gst-4, Glutathione S-transferase 4, Caenorhabditis elegans [Q21355]

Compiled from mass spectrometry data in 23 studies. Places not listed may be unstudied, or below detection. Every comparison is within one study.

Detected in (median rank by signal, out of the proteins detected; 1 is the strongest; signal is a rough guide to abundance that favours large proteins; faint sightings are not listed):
dauer larva; rank 400 of 3100 (1 study)
larva; rank 520 of 3300 (1 study)
gravid adult; rank 730 of 3400 (1 study)
whole body; rank 1400 of 5100 (7 studies, 640 to 2400)
whole animal; rank 1500 of 4700 (4 studies, 700 to 3100)
young adult; rank 1700 of 5200 (2 studies, 1400 to 2000)
L4 larva; rank 2000 of 6000 (1 study)
whole organism; rank 1700 of 4000 (4 studies, 1000 to 3000)
adult worm; rank 1300 of 2100 (1 study)
gonad; rank 1600 of 2500 (1 study)

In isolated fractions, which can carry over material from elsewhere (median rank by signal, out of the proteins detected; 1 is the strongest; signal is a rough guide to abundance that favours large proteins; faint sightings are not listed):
whole animal, insoluble fraction; rank 920 of 3900 (1 study)

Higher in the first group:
adult day 10 vs adult day 1 [single whole adult Caenorhabditis elegans worms]: 1.7-fold (n=10)
adult day 5 vs adult day 1 [single whole adult Caenorhabditis elegans worms]: 3.9-fold (n=11)
added Sip1 vs no added chaperone [insoluble fraction of lysate from non-synchronized hsp-17 deletion Caenorhabditis elegans heated at 37 °C]: 2.3-fold (n=4)
cisplatin (300 ug/ml, 6 h) vs untreated [1-day-old adult Caenorhabditis elegans wild-type worms]: 2.2-fold (n=4)

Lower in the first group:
adult day 10 vs adult day 5 [single whole adult Caenorhabditis elegans worms]: 2.2-fold (n=10)
day 6 vs day 0, wild type [insoluble protein aggregates from Caenorhabditis elegans]: 4-fold (n=3)
ufd-3 mutant vs wild type [whole Caenorhabditis elegans worms]: 1.9-fold (n=3)
added Sip1 vs no added chaperone [soluble fraction of lysate from non-synchronized hsp-17 deletion Caenorhabditis elegans heated at 37 °C]: 2.9-fold (n=4)

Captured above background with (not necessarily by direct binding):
GCN-1 pull-down vs N2 control [GFP-Trap pull-downs from Caenorhabditis elegans]: 20-fold (n=3)
Sip1 pull-down vs pre-immune serum control, at 37 °C [antiserum co-immunoprecipitations from lysate of mixed-stage Caenorhabditis elegans worms]: quantified only in Sip1 37 °C (n=3)
Hsp16.2 pull-down vs pre-immune serum control, at 37 °C [antiserum co-immunoprecipitations from lysate of mixed-stage Caenorhabditis elegans worms]: quantified only in Hsp16.2 37 °C (n=3)